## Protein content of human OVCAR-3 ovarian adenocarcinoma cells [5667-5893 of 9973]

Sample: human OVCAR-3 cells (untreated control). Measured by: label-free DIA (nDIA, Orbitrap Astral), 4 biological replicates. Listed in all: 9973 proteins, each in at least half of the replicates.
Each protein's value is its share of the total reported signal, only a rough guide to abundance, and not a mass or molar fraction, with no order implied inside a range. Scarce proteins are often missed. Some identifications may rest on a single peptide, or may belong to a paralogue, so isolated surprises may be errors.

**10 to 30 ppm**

| Gene | Accession | Protein |
| --- | --- | --- |
| AAGAB | Q6PD74 | Alpha- and gamma-adaptin-binding protein p34 |
| ABHD5 | Q8WTS1 | 1-acylglycerol-3-phosphate O-acyltransferase ABHD5 |
| ABL1 | P00519 | Tyrosine-protein kinase ABL1 |
| ACYP2 | P14621 | Acylphosphatase-2 |
| ADAMTSL4 | Q6UY14 | ADAMTS-like protein 4 |
| ADCY6 | O43306 | Adenylate cyclase type 6 |
| AFTPH | Q6ULP2 | Aftiphilin |
| AHCYL2 | Q96HN2 | Adenosylhomocysteinase 3 |
| AMZ2 | Q86W34 | Archaemetzincin-2 |
| ANKLE2 | Q86XL3 | Ankyrin repeat and LEM domain-containing protein 2 |
| ANTXR1 | Q9H6X2 | Anthrax toxin receptor 1 |
| APAF1 | O14727 | Apoptotic protease-activating factor 1 |
| ARHGEF11 | O15085 | Rho guanine nucleotide exchange factor 11 |
| ARMH3 | Q5T2E6 | Armadillo-like helical domain-containing protein 3 |
| ASB6 | Q9NWX5 | Ankyrin repeat and SOCS box protein 6 |
| ATG2A | Q2TAZ0 | Autophagy-related protein 2 homolog A |
| ATG4A | Q8WYN0 | Cysteine protease ATG4A |
| ATP11C | Q8NB49 | Phospholipid-transporting ATPase IG |
| ATP6V0D2 | Q8N8Y2 | V-type proton ATPase subunit d 2 |
| AURKA | O14965 | Aurora kinase A |
| B4GALT3 | O60512 | Beta-1,4-galactosyltransferase 3 |
| BCAR3 | O75815 | Breast cancer anti-estrogen resistance protein 3 |
| BCL9L | Q86UU0 | B-cell CLL/lymphoma 9-like protein |
| BIN3 | Q9NQY0 | Bridging integrator 3 |
| BRAF | P15056 | Serine/threonine-protein kinase B-raf |
| BRPF1 | P55201 | Peregrin |
| BUD23 | O43709 | 18S rRNA (guanine-N(7))-methyltransferase |
| C6orf47 | O95873 | Uncharacterized protein C6orf47 |
| CARNMT1 | Q8N4J0 | Carnosine N-methyltransferase |
| CASP2 | P42575 | Caspase-2 |
| CCDC141 | Q6ZP82 | Coiled-coil domain-containing protein 141 |
| CCDC9B | Q6ZUT6 | Coiled-coil domain-containing protein 9B |
| CDC26 | Q8NHZ8 | Anaphase-promoting complex subunit CDC26 |
| CDC42SE1 | Q9NRR8 | CDC42 small effector protein 1 |
| CDK13 | Q14004 | Cyclin-dependent kinase 13 |
| CEACAM1 | P13688 | Cell adhesion molecule CEACAM1 |
| CEP170B | Q9Y4F5 | Centrosomal protein of 170 kDa protein B |
| CEP55 | Q53EZ4 | Centrosomal protein of 55 kDa |
| CIC | Q96RK0 | Protein capicua homolog |
| CKAP2 | Q8WWK9 | Cytoskeleton-associated protein 2 |
| CLSTN1 | O94985 | Calsyntenin-1 |
| CORO6 | Q6QEF8 | Coronin-6 |
| CRTC2 | Q53ET0 | CREB-regulated transcription coactivator 2 |
| CTDSP1 | Q9GZU7 | Carboxy-terminal domain RNA polymerase II polypeptide A small phosphatase 1 |
| CTSS | P25774 | Cathepsin S |
| CTU2 | Q2VPK5 | Cytoplasmic tRNA 2-thiolation protein 2 |
| CYSTM1 | Q9H1C7 | Cysteine-rich and transmembrane domain-containing protein 1 |
| CYTH1 | Q15438 | Cytohesin-1 |
| CYTH3 | O43739 | Cytohesin-3 |
| DCP2 | Q8IU60 | m7GpppN-mRNA hydrolase |
| DCUN1D4 | Q92564 | DCN1-like protein 4 |
| DDA1 | Q9BW61 | DET1- and DDB1-associated protein 1 |
| DDX12P | Q92771 | Putative ATP-dependent DNA helicase DDX12 |
| DDX19B | Q9UMR2 | ATP-dependent RNA helicase DDX19B |
| DERL2 | Q9GZP9 | Derlin-2 |
| DFFB | O76075 | DNA fragmentation factor subunit beta |
| DHRSX | Q8N5I4 | Polyprenol dehydrogenase |
| DHX35 | Q9H5Z1 | Probable ATP-dependent RNA helicase DHX35 |
| DIAPH3 | Q9NSV4 | Protein diaphanous homolog 3 |
| DNAJC14 | Q6Y2X3 | DnaJ homolog subfamily C member 14 |
| DNAJC17 | Q9NVM6 | DnaJ homolog subfamily C member 17 |
| DOCK4 | Q8N1I0 | Dedicator of cytokinesis protein 4 |
| DTNA | Q9Y4J8 | Dystrobrevin alpha |
| DYRK1B | Q9Y463 | Dual specificity tyrosine-phosphorylation-regulated kinase 1B |
| EBP | Q15125 | 3-beta-hydroxysteroid-Delta(8),Delta(7)-isomerase |
| ECT2 | Q9H8V3 | Protein ECT2 |
| EIF4ENIF1 | Q9NRA8 | Eukaryotic translation initiation factor 4E transporter |
| ELMO1 | Q92556 | Engulfment and cell motility protein 1 |
| EPB41L5 | Q9HCM4 | Band 4.1-like protein 5 |
| EPS8L3 | Q8TE67 | Epidermal growth factor receptor kinase substrate 8-like protein 3 |
| ETFDH | Q16134 | Electron transfer flavoprotein-ubiquinone oxidoreductase, mitochondrial |
| EVL | Q9UI08 | Ena/VASP-like protein |
| FAIM | Q9NVQ4 | Fas apoptotic inhibitory molecule 1 |
| FAM111A | Q96PZ2 | Serine protease FAM111A |
| FAM120C | Q9NX05 | Constitutive coactivator of PPAR-gamma-like protein 2 |
| FAM168A | Q92567 | Protein FAM168A |
| FASTKD1 | Q53R41 | FAST kinase domain-containing protein 1, mitochondrial |
| FBP1 | P09467 | Fructose-1,6-bisphosphatase 1 |
| FNDC3A | Q9Y2H6 | Fibronectin type-III domain-containing protein 3A |
| FPGT | O14772 | Fucose-1-phosphate guanylyltransferase |
| FRMD8 | Q9BZ67 | FERM domain-containing protein 8 |
| GALT | P07902 | Galactose-1-phosphate uridylyltransferase |
| GBP4 | Q96PP9 | Guanylate-binding protein 4 |
| GPR108 | Q9NPR9 | Protein GPR108 |
| GPR179 | Q6PRD1 | Probable G-protein coupled receptor 179 |
| GRAMD2B | Q96HH9 | GRAM domain-containing protein 2B |
| GSE1 | Q14687 | Genetic suppressor element 1 |
| GUF1 | Q8N442 | Translation factor GUF1, mitochondrial |
| HAUS8 | Q9BT25 | HAUS augmin-like complex subunit 8 |
| HDX | Q7Z353 | Highly divergent homeobox |
| HIRA | P54198 | Protein HIRA |
| HIRIP3 | Q9BW71 | HIRA-interacting protein 3 |
| HMGN5 | P82970 | High mobility group nucleosome-binding domain-containing protein 5 |
| HOOK2 | Q96ED9 | Protein Hook homolog 2 |
| HPS3 | Q969F9 | BLOC-2 complex member HPS3 |
| HRAS | P01112 | GTPase HRas |
| HSPBAP1 | Q96EW2 | HSPB1-associated protein 1 |
| ICOSLG | O75144 | ICOS ligand |
| IFT122 | Q9HBG6 | Intraflagellar transport protein 122 homolog |
| IFT81 | Q8WYA0 | Intraflagellar transport protein 81 homolog |
| IMPACT | Q9P2X3 | Protein IMPACT |
| ING2 | Q9H160 | Inhibitor of growth protein 2 |
| INTS10 | Q9NVR2 | Integrator complex subunit 10 |
| INTS15 | Q96N11 | Integrator complex subunit 15 |
| INTS2 | Q9H0H0 | Integrator complex subunit 2 |
| IP6K1 | Q92551 | Inositol hexakisphosphate kinase 1 |
| KANK1 | Q14678 | KN motif and ankyrin repeat domain-containing protein 1 |
| KDM1B | Q8NB78 | Lysine-specific histone demethylase 2 |
| KDM4B | O94953 | Lysine-specific demethylase 4B |
| KDM5D | Q9BY66 | Lysine-specific demethylase 5D |
| KHDC4 | Q7Z7F0 | KH homology domain-containing protein 4 |
| KIF14 | Q15058 | Kinesin-like protein KIF14 |
| KIF16B | Q96L93 | Kinesin-like protein KIF16B |
| KLHL11 | Q9NVR0 | Kelch-like protein 11 |
| KLK6 | Q92876 | Kallikrein-6 |
| LETMD1 | Q6P1Q0 | LETM1 domain-containing protein 1 |
| LIN54 | Q6MZP7 | Protein lin-54 homolog |
| LMBRD1 | Q9NUN5 | Lysosomal cobalamin transport escort protein LMBD1 |
| LONRF2 | Q1L5Z9 | LON peptidase N-terminal domain and RING finger protein 2 |
| LPCAT2 | Q7L5N7 | Lysophosphatidylcholine acyltransferase 2 |
| LPIN2 | Q92539 | Phosphatidate phosphatase LPIN2 |
| LRRC41 | Q15345 | Leucine-rich repeat-containing protein 41 |
| LYRM2 | Q9NU23 | LYR motif-containing protein 2 |
| MALT1 | Q9UDY8 | Mucosa-associated lymphoid tissue lymphoma translocation protein 1 |
| MAN1A2 | O60476 | Mannosyl-oligosaccharide 1,2-alpha-mannosidase IB |
| MAP3K2 | Q9Y2U5 | Mitogen-activated protein kinase kinase kinase 2 |
| MAP7D3 | Q8IWC1 | MAP7 domain-containing protein 3 |
| MBNL2 | Q5VZF2 | Muscleblind-like protein 2 |
| MED11 | Q9P086 | Mediator of RNA polymerase II transcription subunit 11 |
| MED13 | Q9UHV7 | Mediator of RNA polymerase II transcription subunit 13 |
| MELK | Q14680 | Maternal embryonic leucine zipper kinase |
| MET | P08581 | Hepatocyte growth factor receptor |
| MFSD1 | Q9H3U5 | Lysosomal dipeptide transporter MFSD1 |
| MICOS13 | Q5XKP0 | MICOS complex subunit MIC13 |
| MSRB2 | Q9Y3D2 | Methionine-R-sulfoxide reductase B2, mitochondrial |
| MUC15 | Q8N387 | Mucin-15 |
| MYO19 | Q96H55 | Unconventional myosin-XIX |
| NCOA4 | Q13772 | Nuclear receptor coactivator 4 |
| NDUFA1 | O15239 | NADH dehydrogenase [ubiquinone] 1 alpha subcomplex subunit 1 |
| NDUFAF6 | Q330K2 | NADH dehydrogenase (ubiquinone) complex I, assembly factor 6 |
| NDUFB7 | P17568 | NADH dehydrogenase [ubiquinone] 1 beta subcomplex subunit 7 |
| NFKBIA | P25963 | NF-kappa-B inhibitor alpha |
| NHEJ1 | Q9H9Q4 | Non-homologous end-joining factor 1 |
| NR2C2 | P49116 | Nuclear receptor subfamily 2 group C member 2 |
| NR3C1 | P04150 | Glucocorticoid receptor |
| NRBF2 | Q96F24 | Nuclear receptor-binding factor 2 |
| OPTN | Q96CV9 | Optineurin |
| PANX1 | Q96RD7 | Pannexin-1 |
| PATJ | Q8NI35 | InaD-like protein |
| PAX6 | P26367 | Paired box protein Pax-6 |
| PCIF1 | Q9H4Z3 | mRNA (2'-O-methyladenosine-N(6)-)-methyltransferase |
| PEX5 | P50542 | Peroxisomal targeting signal 1 receptor |
| PGK2 | P07205 | Phosphoglycerate kinase 2 |
| PI4K2B | Q8TCG2 | Phosphatidylinositol 4-kinase type 2-beta |
| PKP4 | Q99569 | Plakophilin-4 |
| PLA2G15 | Q8NCC3 | Lysosomal phospholipase A and acyltransferase |
| PLCB4 | Q15147 | 1-phosphatidylinositol 4,5-bisphosphate phosphodiesterase beta-4 |
| PLEKHO2 | Q8TD55 | Pleckstrin homology domain-containing family O member 2 |
| PMM1 | Q92871 | Phosphomannomutase 1 |
| PMS1 | P54277 | PMS1 protein homolog 1 |
| PNPLA2 | Q96AD5 | Patatin-like phospholipase domain-containing protein 2 |
| POGLUT2 | Q6UW63 | Protein O-glucosyltransferase 2 |
| PRKD2 | Q9BZL6 | Serine/threonine-protein kinase D2 |
| PROSER2 | Q86WR7 | Proline and serine-rich protein 2 |
| PSENEN | Q9NZ42 | Gamma-secretase subunit PEN-2 |
| PSMG4 | Q5JS54 | Proteasome assembly chaperone 4 |
| PTK2B | Q14289 | Protein-tyrosine kinase 2-beta |
| RAB17 | Q9H0T7 | Ras-related protein Rab-17 |
| RABL2A | Q9UBK7 | Rab-like protein 2A |
| RAD9A | Q99638 | Cell cycle checkpoint control protein RAD9A |
| RALGPS2 | Q86X27 | Ras-specific guanine nucleotide-releasing factor RalGPS2 |
| RAPH1 | Q70E73 | Ras-associated and pleckstrin homology domains-containing protein 1 |
| RHOF | Q9HBH0 | Rho-related GTP-binding protein RhoF |
| RILPL1 | Q5EBL4 | RILP-like protein 1 |
| RLF | Q13129 | Zinc finger protein Rlf |
| RNF113A | O15541 | E3 ubiquitin-protein ligase RNF113A |
| RNF170 | Q96K19 | E3 ubiquitin-protein ligase RNF170 |
| RPP14 | O95059 | Ribonuclease P protein subunit p14 |
| RPUSD2 | Q8IZ73 | Pseudouridylate synthase RPUSD2 |
| RRP36 | Q96EU6 | Ribosomal RNA processing protein 36 homolog |
| SBF1 | O95248 | Myotubularin-related protein 5 |
| SCYL3 | Q8IZE3 | Protein-associating with the carboxyl-terminal domain of ezrin |
| SEC11C | Q9BY50 | Signal peptidase complex catalytic subunit SEC11C |
| SEC22A | Q96IW7 | Vesicle-trafficking protein SEC22a |
| SFT2D3 | Q587I9 | Vesicle transport protein SFT2C |
| SH3BP1 | Q9Y3L3 | SH3 domain-binding protein 1 |
| SIM2 | Q14190 | Single-minded homolog 2 |
| SKP2 | Q13309 | S-phase kinase-associated protein 2 |
| SLC17A5 | Q9NRA2 | Sialin |
| SLC25A23 | Q9BV35 | Mitochondrial adenyl nucleotide antiporter SLC25A23 |
| SLC25A46 | Q96AG3 | Mitochondrial outer membrane protein SLC25A46 |
| SLC30A6 | Q6NXT4 | Zinc transporter 6 |
| SLIT2 | O94813 | Slit homolog 2 protein |
| SORBS2 | O94875 | Sorbin and SH3 domain-containing protein 2 |
| SPATS2 | Q86XZ4 | Spermatogenesis-associated serine-rich protein 2 |
| SPICE1 | Q8N0Z3 | Spindle and centriole-associated protein 1 |
| SUFU | Q9UMX1 | Suppressor of fused homolog |
| SUMO3 | P55854 | Small ubiquitin-related modifier 3 |
| TAF4 | O00268 | Transcription initiation factor TFIID subunit 4 |
| TAF6L | Q9Y6J9 | TAF6-like RNA polymerase II p300/CBP-associated factor-associated factor 65 kDa subunit 6L |
| TANC2 | Q9HCD6 | Protein TANC2 |
| TAOK2 | Q9UL54 | Serine/threonine-protein kinase TAO2 |
| TCF20 | Q9UGU0 | Transcription factor 20 |
| TFPT | P0C1Z6 | TCF3 fusion partner |
| THBS3 | P49746 | Thrombospondin-3 |
| THEM4 | Q5T1C6 | Acyl-coenzyme A thioesterase THEM4 |
| TIMM17B | O60830 | Mitochondrial import inner membrane translocase subunit Tim17-B |
| TMEM177 | Q53S58 | Transmembrane protein 177 |
| TMEM9 | Q9P0T7 | Proton-transporting V-type ATPase complex assembly regulator TMEM9 |
| TNS2 | Q63HR2 | Tensin-2 |
| TOX4 | O94842 | TOX high mobility group box family member 4 |
| TRAPPC6B | Q86SZ2 | Trafficking protein particle complex subunit 6B |
| TRIM22 | Q8IYM9 | E3 ubiquitin-protein ligase TRIM22 |
| TRIM38 | O00635 | E3 ubiquitin-protein ligase TRIM38 |
| TRPM4 | Q8TD43 | Transient receptor potential cation channel subfamily M member 4 |
| TSPYL1 | Q9H0U9 | Testis-specific Y-encoded-like protein 1 |
| TSR2 | Q969E8 | Pre-rRNA-processing protein TSR2 homolog |
| UBTD2 | Q8WUN7 | Ubiquitin domain-containing protein 2 |
| ULBP2 | Q9BZM5 | UL16-binding protein 2 |
| UNC13D | Q70J99 | Protein unc-13 homolog D |
| UNK | Q9C0B0 | RING finger protein unkempt homolog |
| UVRAG | Q9P2Y5 | UV radiation resistance-associated gene protein |
| WDR41 | Q9HAD4 | WD repeat-containing protein 41 |
| WEE1 | P30291 | Wee1-like protein kinase |
| ZNF277 | Q9NRM2 | Zinc finger protein 277 |
| ZNF292 | O60281 | Zinc finger protein 292 |
| ZSWIM8 | A7E2V4 | Zinc finger SWIM domain-containing protein 8 |